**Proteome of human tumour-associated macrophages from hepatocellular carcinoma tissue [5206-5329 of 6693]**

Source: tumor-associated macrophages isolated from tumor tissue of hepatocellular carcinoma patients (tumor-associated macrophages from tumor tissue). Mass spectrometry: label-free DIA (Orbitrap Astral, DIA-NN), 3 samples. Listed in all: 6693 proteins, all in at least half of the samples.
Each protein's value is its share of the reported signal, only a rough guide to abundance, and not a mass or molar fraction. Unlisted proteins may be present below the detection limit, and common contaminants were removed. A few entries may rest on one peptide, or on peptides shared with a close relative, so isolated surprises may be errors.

{"Rank": 5206, "Gene name": "RCSD1", "Accession": "Q6JBY9", "Description": "CapZ-interacting protein", "Share (ppm)": 9.6, "Found in": "3/3"}
{"Rank": 5207, "Gene name": "LOXL4", "Accession": "Q96JB6", "Description": "Lysyl oxidase homolog 4", "Share (ppm)": 9.6, "Found in": "3/3"}
{"Rank": 5208, "Gene name": "A1CF", "Accession": "Q9NQ94", "Description": "APOBEC1 complementation factor", "Share (ppm)": 9.6, "Found in": "3/3"}
{"Rank": 5209, "Gene name": "C6", "Accession": "P13671", "Description": "Complement component C6", "Share (ppm)": 9.6, "Found in": "3/3"}
{"Rank": 5210, "Gene name": "CSGALNACT2", "Accession": "Q8N6G5", "Description": "Chondroitin sulfate N-acetylgalactosaminyltransferase 2", "Share (ppm)": 9.6, "Found in": "3/3"}
{"Rank": 5211, "Gene name": "SCIN", "Accession": "Q9Y6U3", "Description": "Scinderin", "Share (ppm)": 9.6, "Found in": "3/3"}
{"Rank": 5212, "Gene name": "UBE2B", "Accession": "P63146", "Description": "Ubiquitin-conjugating enzyme E2 B", "Share (ppm)": 9.6, "Found in": "3/3"}
{"Rank": 5213, "Gene name": "QRICH2", "Accession": "H0YDB9", "Description": "Glutamine rich 2", "Share (ppm)": 9.6, "Found in": "3/3"}
{"Rank": 5214, "Gene name": "ARHGEF40", "Accession": "Q8TER5", "Description": "Rho guanine nucleotide exchange factor 40", "Share (ppm)": 9.6, "Found in": "3/3"}
{"Rank": 5215, "Gene name": "SLC35B2", "Accession": "Q8TB61", "Description": "Adenosine 3'-phospho 5'-phosphosulfate transporter 1", "Share (ppm)": 9.6, "Found in": "3/3"}
{"Rank": 5216, "Gene name": "LRCH3", "Accession": "Q96II8", "Description": "DISP complex protein LRCH3", "Share (ppm)": 9.6, "Found in": "3/3"}
{"Rank": 5217, "Gene name": "PCSK6", "Accession": "P29122", "Description": "Proprotein convertase subtilisin/kexin type 6", "Share (ppm)": 9.6, "Found in": "3/3"}
{"Rank": 5218, "Gene name": "PFKFB2", "Accession": "O60825", "Description": "6-phosphofructo-2-kinase/fructose-2,6-bisphosphatase 2", "Share (ppm)": 9.6, "Found in": "3/3"}
{"Rank": 5219, "Gene name": "CYFIP2", "Accession": "E7EVJ5", "Description": "Cytoplasmic FMR1-interacting protein", "Share (ppm)": 9.6, "Found in": "3/3"}
{"Rank": 5220, "Gene name": "SRGAP2", "Accession": "O75044", "Description": "SLIT-ROBO Rho GTPase-activating protein 2", "Share (ppm)": 9.6, "Found in": "3/3"}
{"Rank": 5221, "Gene name": "PREPL", "Accession": "Q4J6C6", "Description": "Prolyl endopeptidase-like", "Share (ppm)": 9.6, "Found in": "3/3"}
{"Rank": 5222, "Gene name": "SMARCD1", "Accession": "Q96GM5", "Description": "SWI/SNF-related matrix-associated actin-dependent regulator of chromatin subfamily D member 1", "Share (ppm)": 9.5, "Found in": "3/3"}
{"Rank": 5223, "Gene name": "L3MBTL3", "Accession": "Q96JM7", "Description": "Lethal(3)malignant brain tumor-like protein 3", "Share (ppm)": 9.5, "Found in": "3/3"}
{"Rank": 5224, "Gene name": "PLA2G4A", "Accession": "P47712", "Description": "Cytosolic phospholipase A2", "Share (ppm)": 9.5, "Found in": "3/3"}
{"Rank": 5225, "Gene name": "ADAMDEC1", "Accession": "O15204", "Description": "ADAM DEC1", "Share (ppm)": 9.5, "Found in": "3/3"}
{"Rank": 5226, "Gene name": "ADAM2", "Accession": "Q99965", "Description": "Disintegrin and metalloproteinase domain-containing protein 2", "Share (ppm)": 9.5, "Found in": "2/3"}
{"Rank": 5227, "Gene name": "MITF", "Accession": "O75030", "Description": "Microphthalmia-associated transcription factor", "Share (ppm)": 9.5, "Found in": "2/3"}
{"Rank": 5228, "Gene name": "MAPRE3", "Accession": "Q9UPY8", "Description": "Microtubule-associated protein RP/EB family member 3", "Share (ppm)": 9.5, "Found in": "3/3"}
{"Rank": 5229, "Gene name": "EIF4G3", "Accession": "A0A8I5KT99", "Description": "Eukaryotic translation initiation factor 4 gamma 3", "Share (ppm)": 9.5, "Found in": "3/3"}
{"Rank": 5230, "Gene name": "ARFRP1", "Accession": "Q13795", "Description": "ADP-ribosylation factor-related protein 1", "Share (ppm)": 9.5, "Found in": "3/3"}
{"Rank": 5231, "Gene name": "TMEM11", "Accession": "P17152", "Description": "Transmembrane protein 11, mitochondrial", "Share (ppm)": 9.5, "Found in": "3/3"}
{"Rank": 5232, "Gene name": "ARL5B", "Accession": "Q96KC2", "Description": "ADP-ribosylation factor-like protein 5B", "Share (ppm)": 9.5, "Found in": "3/3"}
{"Rank": 5233, "Gene name": "KMT2D", "Accession": "O14686", "Description": "Histone-lysine N-methyltransferase 2D", "Share (ppm)": 9.5, "Found in": "3/3"}
{"Rank": 5234, "Gene name": "DDX60", "Accession": "Q8IY21", "Description": "Probable ATP-dependent RNA helicase DDX60", "Share (ppm)": 9.5, "Found in": "2/3"}
{"Rank": 5235, "Gene name": "ECHDC3", "Accession": "Q96DC8", "Description": "Enoyl-CoA hydratase domain-containing protein 3, mitochondrial", "Share (ppm)": 9.5, "Found in": "2/3"}
{"Rank": 5236, "Gene name": "TUBG1", "Accession": "P23258", "Description": "Tubulin gamma-1 chain", "Share (ppm)": 9.5, "Found in": "3/3"}
{"Rank": 5237, "Gene name": "BCL6", "Accession": "P41182", "Description": "B-cell lymphoma 6 protein", "Share (ppm)": 9.5, "Found in": "3/3"}
{"Rank": 5238, "Gene name": "ZC3H8", "Accession": "Q8N5P1", "Description": "Zinc finger CCCH domain-containing protein 8", "Share (ppm)": 9.5, "Found in": "3/3"}
{"Rank": 5239, "Gene name": "PALLD", "Accession": "Q8WX93", "Description": "Palladin", "Share (ppm)": 9.5, "Found in": "3/3"}
{"Rank": 5240, "Gene name": "MSL2", "Accession": "Q9HCI7", "Description": "E3 ubiquitin-protein ligase MSL2", "Share (ppm)": 9.4, "Found in": "3/3"}
{"Rank": 5241, "Gene name": "C2orf49", "Accession": "Q9BVC5", "Description": "Ashwin", "Share (ppm)": 9.4, "Found in": "3/3"}
{"Rank": 5242, "Gene name": "GAPDHS", "Accession": "K7EP73", "Description": "Glyceraldehyde-3-phosphate dehydrogenase, testis-specific", "Share (ppm)": 9.4, "Found in": "3/3"}
{"Rank": 5243, "Gene name": "MRAS", "Accession": "O14807", "Description": "Ras-related protein M-Ras", "Share (ppm)": 9.4, "Found in": "3/3"}
{"Rank": 5244, "Gene name": "TRAPPC2", "Accession": "P0DI81", "Description": "Trafficking protein particle complex subunit 2", "Share (ppm)": 9.4, "Found in": "3/3"}
{"Rank": 5245, "Gene name": "ATG5", "Accession": "Q9H1Y0", "Description": "Autophagy protein 5", "Share (ppm)": 9.4, "Found in": "3/3"}
{"Rank": 5246, "Gene name": "ADAM15", "Accession": "Q13444", "Description": "Disintegrin and metalloproteinase domain-containing protein 15", "Share (ppm)": 9.4, "Found in": "3/3"}
{"Rank": 5247, "Gene name": "MCMBP", "Accession": "Q9BTE3", "Description": "Mini-chromosome maintenance complex-binding protein", "Share (ppm)": 9.4, "Found in": "3/3"}
{"Rank": 5248, "Gene name": "MYD88", "Accession": "Q99836", "Description": "Myeloid differentiation primary response protein MyD88", "Share (ppm)": 9.4, "Found in": "2/3"}
{"Rank": 5249, "Gene name": "RFC5", "Accession": "P40937", "Description": "Replication factor C subunit 5", "Share (ppm)": 9.4, "Found in": "3/3"}
{"Rank": 5250, "Gene name": "ANKHD1", "Accession": "Q8IWZ3", "Description": "Ankyrin repeat and KH domain-containing protein 1", "Share (ppm)": 9.4, "Found in": "3/3"}
{"Rank": 5251, "Gene name": "CDK7", "Accession": "P50613", "Description": "Cyclin-dependent kinase 7", "Share (ppm)": 9.4, "Found in": "3/3"}
{"Rank": 5252, "Gene name": "LDLRAP1", "Accession": "Q5SW96", "Description": "Low density lipoprotein receptor adapter protein 1", "Share (ppm)": 9.4, "Found in": "3/3"}
{"Rank": 5253, "Gene name": "LILRB1", "Accession": "Q8NHL6", "Description": "Leukocyte immunoglobulin-like receptor subfamily B member 1", "Share (ppm)": 9.4, "Found in": "3/3"}
{"Rank": 5254, "Gene name": "TM7SF3", "Accession": "Q9NS93", "Description": "Transmembrane 7 superfamily member 3", "Share (ppm)": 9.4, "Found in": "3/3"}
{"Rank": 5255, "Gene name": "C7orf50", "Accession": "H7C2R9", "Description": "Chromosome 7 open reading frame 50", "Share (ppm)": 9.4, "Found in": "3/3"}
{"Rank": 5256, "Gene name": "KIAA1143", "Accession": "Q96AT1", "Description": "Uncharacterized protein KIAA1143", "Share (ppm)": 9.3, "Found in": "3/3"}
{"Rank": 5257, "Gene name": "TRUB1", "Accession": "Q8WWH5", "Description": "Pseudouridylate synthase TRUB1", "Share (ppm)": 9.3, "Found in": "3/3"}
{"Rank": 5258, "Gene name": "CHKB", "Accession": "Q9Y259", "Description": "Choline/ethanolamine kinase", "Share (ppm)": 9.3, "Found in": "3/3"}
{"Rank": 5259, "Gene name": "GTF2H2", "Accession": "Q13888", "Description": "General transcription factor IIH subunit 2", "Share (ppm)": 9.3, "Found in": "3/3"}
{"Rank": 5260, "Gene name": "STOX2", "Accession": "H0Y8U0", "Description": "Storkhead box 2", "Share (ppm)": 9.3, "Found in": "2/3"}
{"Rank": 5261, "Gene name": "PDXP", "Accession": "Q96GD0", "Description": "Chronophin", "Share (ppm)": 9.3, "Found in": "3/3"}
{"Rank": 5262, "Gene name": "BLOC1S2", "Accession": "Q6QNY1", "Description": "Biogenesis of lysosome-related organelles complex 1 subunit 2", "Share (ppm)": 9.3, "Found in": "3/3"}
{"Rank": 5263, "Gene name": "MAP3K7", "Accession": "O43318", "Description": "Mitogen-activated protein kinase kinase kinase 7", "Share (ppm)": 9.3, "Found in": "3/3"}
{"Rank": 5264, "Gene name": "CYBC1", "Accession": "J3QLB7", "Description": "Essential for reactive oxygen species protein", "Share (ppm)": 9.3, "Found in": "3/3"}
{"Rank": 5265, "Gene name": "POMP", "Accession": "Q9Y244", "Description": "Proteasome maturation protein", "Share (ppm)": 9.3, "Found in": "3/3"}
{"Rank": 5266, "Gene name": "CES2", "Accession": "O00748", "Description": "Cocaine esterase", "Share (ppm)": 9.3, "Found in": "3/3"}
{"Rank": 5267, "Gene name": "GSE1", "Accession": "Q14687", "Description": "Genetic suppressor element 1", "Share (ppm)": 9.3, "Found in": "3/3"}
{"Rank": 5268, "Gene name": "QTRT2", "Accession": "Q9H974", "Description": "Queuine tRNA-ribosyltransferase accessory subunit 2", "Share (ppm)": 9.3, "Found in": "3/3"}
{"Rank": 5269, "Gene name": "NUDT14", "Accession": "O95848", "Description": "Uridine diphosphate glucose pyrophosphatase NUDT14", "Share (ppm)": 9.3, "Found in": "3/3"}
{"Rank": 5270, "Gene name": "SUOX", "Accession": "P51687", "Description": "Sulfite oxidase, mitochondrial", "Share (ppm)": 9.2, "Found in": "3/3"}
{"Rank": 5271, "Gene name": "MARS2", "Accession": "Q96GW9", "Description": "Methionine--tRNA ligase, mitochondrial", "Share (ppm)": 9.2, "Found in": "3/3"}
{"Rank": 5272, "Gene name": "HSPBP1", "Accession": "Q9NZL4", "Description": "Hsp70-binding protein 1", "Share (ppm)": 9.2, "Found in": "3/3"}
{"Rank": 5273, "Gene name": "BLTP3B", "Accession": "A0JNW5", "Description": "Bridge-like lipid transfer protein family member 3B", "Share (ppm)": 9.2, "Found in": "3/3"}
{"Rank": 5274, "Gene name": "MMGT1", "Accession": "Q8N4V1", "Description": "ER membrane protein complex subunit 5", "Share (ppm)": 9.2, "Found in": "3/3"}
{"Rank": 5275, "Gene name": "SLC39A14", "Accession": "Q15043", "Description": "Metal cation symporter ZIP14", "Share (ppm)": 9.2, "Found in": "3/3"}
{"Rank": 5276, "Gene name": "C19orf47", "Accession": "Q8N9M1", "Description": "Uncharacterized protein C19orf47", "Share (ppm)": 9.2, "Found in": "3/3"}
{"Rank": 5277, "Gene name": "DTX3L", "Accession": "Q8TDB6", "Description": "E3 ubiquitin-protein ligase DTX3L", "Share (ppm)": 9.2, "Found in": "3/3"}
{"Rank": 5278, "Gene name": "CENPK", "Accession": "Q9BS16", "Description": "Centromere protein K", "Share (ppm)": 9.2, "Found in": "3/3"}
{"Rank": 5279, "Gene name": "PUM1", "Accession": "Q14671", "Description": "Pumilio homolog 1", "Share (ppm)": 9.2, "Found in": "3/3"}
{"Rank": 5280, "Gene name": "COL4A3", "Accession": "Q01955", "Description": "Collagen alpha-3(IV) chain", "Share (ppm)": 9.2, "Found in": "3/3"}
{"Rank": 5281, "Gene name": "GLRX2", "Accession": "Q9NS18", "Description": "Glutaredoxin-2, mitochondrial", "Share (ppm)": 9.2, "Found in": "3/3"}
{"Rank": 5282, "Gene name": "GPR82", "Accession": "Q96P67", "Description": "Probable G-protein coupled receptor 82", "Share (ppm)": 9.2, "Found in": "2/3"}
{"Rank": 5283, "Gene name": "JARID2", "Accession": "Q92833", "Description": "Protein Jumonji", "Share (ppm)": 9.2, "Found in": "3/3"}
{"Rank": 5284, "Gene name": "METAP2", "Accession": "F8VQZ7", "Description": "Methionine aminopeptidase 2", "Share (ppm)": 9.2, "Found in": "3/3"}
{"Rank": 5285, "Gene name": "TXNDC15", "Accession": "Q96J42", "Description": "Thioredoxin domain-containing protein 15", "Share (ppm)": 9.2, "Found in": "3/3"}
{"Rank": 5286, "Gene name": "PRPF18", "Accession": "Q99633", "Description": "Pre-mRNA-splicing factor 18", "Share (ppm)": 9.2, "Found in": "3/3"}
{"Rank": 5287, "Gene name": "SLC31A1", "Accession": "O15431", "Description": "High affinity copper uptake protein 1", "Share (ppm)": 9.2, "Found in": "3/3"}
{"Rank": 5288, "Gene name": "RUSF1", "Accession": "Q96GQ5", "Description": "RUS family member 1", "Share (ppm)": 9.1, "Found in": "2/3"}
{"Rank": 5289, "Gene name": "BAHD1", "Accession": "Q8TBE0", "Description": "Bromo adjacent homology domain-containing 1 protein", "Share (ppm)": 9.1, "Found in": "3/3"}
{"Rank": 5290, "Gene name": "LONP2", "Accession": "Q86WA8", "Description": "Lon protease homolog 2, peroxisomal", "Share (ppm)": 9.1, "Found in": "3/3"}
{"Rank": 5291, "Gene name": "PARVA", "Accession": "Q9NVD7", "Description": "Alpha-parvin", "Share (ppm)": 9.1, "Found in": "3/3"}
{"Rank": 5292, "Gene name": "RAD51C", "Accession": "O43502", "Description": "DNA repair protein RAD51 homolog 3", "Share (ppm)": 9.1, "Found in": "2/3"}
{"Rank": 5293, "Gene name": "KHDRBS3", "Accession": "O75525", "Description": "KH domain-containing, RNA-binding, signal transduction-associated protein 3", "Share (ppm)": 9.1, "Found in": "3/3"}
{"Rank": 5294, "Gene name": "COX7B", "Accession": "P24311", "Description": "Cytochrome c oxidase subunit 7B, mitochondrial", "Share (ppm)": 9.1, "Found in": "3/3"}
{"Rank": 5295, "Gene name": "PHC3", "Accession": "Q8NDX5", "Description": "Polyhomeotic-like protein 3", "Share (ppm)": 9.1, "Found in": "3/3"}
{"Rank": 5296, "Gene name": "ZCRB1", "Accession": "Q8TBF4", "Description": "Zinc finger CCHC-type and RNA-binding motif-containing protein 1", "Share (ppm)": 9.1, "Found in": "3/3"}
{"Rank": 5297, "Gene name": "CCZ1B", "Accession": "P86790", "Description": "Vacuolar fusion protein CCZ1 homolog B", "Share (ppm)": 9.1, "Found in": "3/3"}
{"Rank": 5298, "Gene name": "A0A994J5H4", "Accession": "A0A994J5H4", "Description": "Centrosomal protein 43", "Share (ppm)": 9.1, "Found in": "2/3"}
{"Rank": 5299, "Gene name": "ZAP70", "Accession": "P43403", "Description": "Tyrosine-protein kinase ZAP-70", "Share (ppm)": 9.1, "Found in": "3/3"}
{"Rank": 5300, "Gene name": "PDE3B", "Accession": "Q13370", "Description": "cGMP-inhibited 3',5'-cyclic phosphodiesterase 3B", "Share (ppm)": 9.1, "Found in": "3/3"}
{"Rank": 5301, "Gene name": "LCOR", "Accession": "A0A6Q8PGP3", "Description": "Ligand dependent nuclear receptor corepressor", "Share (ppm)": 9.1, "Found in": "3/3"}
{"Rank": 5302, "Gene name": "SLC30A1", "Accession": "Q9Y6M5", "Description": "Proton-coupled zinc antiporter SLC30A1", "Share (ppm)": 9.1, "Found in": "3/3"}
{"Rank": 5303, "Gene name": "ZGPAT", "Accession": "Q8N5A5", "Description": "Zinc finger CCCH-type with G patch domain-containing protein", "Share (ppm)": 9.1, "Found in": "3/3"}
{"Rank": 5304, "Gene name": "AFTPH", "Accession": "Q6ULP2", "Description": "Aftiphilin", "Share (ppm)": 9.1, "Found in": "3/3"}
{"Rank": 5305, "Gene name": "F13A1", "Accession": "P00488", "Description": "Coagulation factor XIII A chain", "Share (ppm)": 9.1, "Found in": "3/3"}
{"Rank": 5306, "Gene name": "SPRY2", "Accession": "O43597", "Description": "Protein sprouty homolog 2", "Share (ppm)": 9.1, "Found in": "3/3"}
{"Rank": 5307, "Gene name": "POP4", "Accession": "O95707", "Description": "Ribonuclease P protein subunit p29", "Share (ppm)": 9.1, "Found in": "3/3"}
{"Rank": 5308, "Gene name": "COL5A3", "Accession": "P25940", "Description": "Collagen alpha-3(V) chain", "Share (ppm)": 9, "Found in": "3/3"}
{"Rank": 5309, "Gene name": "CKS1B", "Accession": "P61024", "Description": "Cyclin-dependent kinases regulatory subunit 1", "Share (ppm)": 9, "Found in": "3/3"}
{"Rank": 5310, "Gene name": "COPS7A", "Accession": "Q9UBW8", "Description": "COP9 signalosome complex subunit 7a", "Share (ppm)": 9, "Found in": "3/3"}
{"Rank": 5311, "Gene name": "UBAP2", "Accession": "Q5T6F2", "Description": "Ubiquitin-associated protein 2", "Share (ppm)": 9, "Found in": "3/3"}
{"Rank": 5312, "Gene name": "IDS", "Accession": "P22304", "Description": "Iduronate 2-sulfatase", "Share (ppm)": 9, "Found in": "3/3"}
{"Rank": 5313, "Gene name": "TXNDC8", "Accession": "Q6A555", "Description": "Thioredoxin domain-containing protein 8", "Share (ppm)": 9, "Found in": "2/3"}
{"Rank": 5314, "Gene name": "PRMT3", "Accession": "O60678", "Description": "Protein arginine N-methyltransferase 3", "Share (ppm)": 9, "Found in": "3/3"}
{"Rank": 5315, "Gene name": "HOMEZ", "Accession": "Q8IX15", "Description": "Homeobox and leucine zipper protein Homez", "Share (ppm)": 9, "Found in": "3/3"}
{"Rank": 5316, "Gene name": "TNFAIP3", "Accession": "P21580", "Description": "Tumor necrosis factor alpha-induced protein 3", "Share (ppm)": 9, "Found in": "3/3"}
{"Rank": 5317, "Gene name": "AIDA", "Accession": "Q96BJ3", "Description": "Axin interactor, dorsalization-associated protein", "Share (ppm)": 9, "Found in": "3/3"}
{"Rank": 5318, "Gene name": "IFITM1", "Accession": "A0A7P0TAW0", "Description": "Interferon induced transmembrane protein 1", "Share (ppm)": 9, "Found in": "3/3"}
{"Rank": 5319, "Gene name": "TRPS1", "Accession": "Q9UHF7", "Description": "Zinc finger transcription factor Trps1", "Share (ppm)": 9, "Found in": "3/3"}
{"Rank": 5320, "Gene name": "ORMDL2", "Accession": "Q53FV1", "Description": "ORM1-like protein 2", "Share (ppm)": 9, "Found in": "3/3"}
{"Rank": 5321, "Gene name": "ALDH3A2", "Accession": "P51648", "Description": "Aldehyde dehydrogenase family 3 member A2", "Share (ppm)": 9, "Found in": "3/3"}
{"Rank": 5322, "Gene name": "TRIM27", "Accession": "P14373", "Description": "Zinc finger protein RFP", "Share (ppm)": 8.9, "Found in": "3/3"}
{"Rank": 5323, "Gene name": "AGAP3", "Accession": "Q96P47", "Description": "Arf-GAP with GTPase, ANK repeat and PH domain-containing protein 3", "Share (ppm)": 8.9, "Found in": "3/3"}
{"Rank": 5324, "Gene name": "SLAMF7", "Accession": "Q9NQ25", "Description": "SLAM family member 7", "Share (ppm)": 8.9, "Found in": "3/3"}
{"Rank": 5325, "Gene name": "ASAP2", "Accession": "O43150", "Description": "Arf-GAP with SH3 domain, ANK repeat and PH domain-containing protein 2", "Share (ppm)": 8.9, "Found in": "3/3"}
{"Rank": 5326, "Gene name": "CANT1", "Accession": "Q8WVQ1", "Description": "Soluble calcium-activated nucleotidase 1", "Share (ppm)": 8.9, "Found in": "3/3"}
{"Rank": 5327, "Gene name": "CCDC71", "Accession": "Q8IV32", "Description": "Coiled-coil domain-containing protein 71", "Share (ppm)": 8.9, "Found in": "2/3"}
{"Rank": 5328, "Gene name": "KDSR", "Accession": "Q06136", "Description": "3-ketodihydrosphingosine reductase", "Share (ppm)": 8.9, "Found in": "2/3"}
{"Rank": 5329, "Gene name": "ULBP2", "Accession": "Q9BZM5", "Description": "UL16-binding protein 2", "Share (ppm)": 8.9, "Found in": "3/3"}